PCNA (Proliferating cell nuclear antigen) in Bos taurus [Q3ZBW4]

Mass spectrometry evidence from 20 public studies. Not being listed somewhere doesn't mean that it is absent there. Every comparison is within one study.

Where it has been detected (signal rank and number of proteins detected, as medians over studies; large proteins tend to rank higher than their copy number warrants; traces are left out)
  rumen wall [#62 of 560 (1 study)]
  MDBK cells [#340 of 3100 (1 study)]
  MDBK cells (Bos taurus with Caprine alphaherpesvirus 1) [#400 of 3100 (1 study)]
  myoblasts [#500 of 4800 (1 study)]
  embryo [#300 of 1700 (1 study)]
  soft palate epithelial cells (Bos taurus with Foot-and-mouth disease virus) [#400 of 2400 (1 study)]
  submandibular gland [#480 of 3100 (1 study)]
  8-12 cell embryo [#370 of 1600 (1 study)]
  testis [#620 of 4400 (1 study)]
  blastocyst [#490 of 2200 (2 studies, 410 to 580)]
  cumulus cells [#490 of 2100 (1 study)]
  peripheral blood lymphocytes [#480 of 1900 (1 study)]
  corpus luteum [#490 of 1700 (1 study)]
  rumen epithelium [#680 of 3000 (1 study)]
  4-6 cell embryo [#520 of 1600 (1 study)]
  oocytes [#410 of 840 (1 study)]
  liver [#500 of 720 (1 study)]
  arcuate nucleus [#1400 of 4300 (1 study)]
  endometrial epithelial cells [#890 of 1700 (1 study)]
  kidney [#2000 of 5200 (1 study)]
  anterior pituitary [#2100 of 3800 (1 study)]
  granulosa cells [#2800 of 4100 (1 study)]

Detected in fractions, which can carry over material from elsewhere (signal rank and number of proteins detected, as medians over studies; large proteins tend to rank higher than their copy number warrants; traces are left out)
  ovarian medulla, decellularized extracellular matrix [#360 of 2200 (1 study)]

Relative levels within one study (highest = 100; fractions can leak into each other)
  ovarian medulla decellularized extracellular matrix 100, ovarian cortex decellularized extracellular matrix 50, endometrium decellularized extracellular matrix 40, oviduct decellularized extracellular matrix 37

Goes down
  corpus luteum of German Fleckvieh dairy cows | estrous cycle day 8-12 vs day 5-7 | 6.2-fold (n=8)
  primary bovine myoblast lines derived from skeletal muscle and expanded in culture | conventional differentiation medium vs undifferentiated myoblasts in myoblast medium | 3.3-fold (n=2)

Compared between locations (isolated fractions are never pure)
  Bos taurus decellularized extracellular matrix | ovarian cortex vs ovarian medulla | 1.9-fold lower (n=10)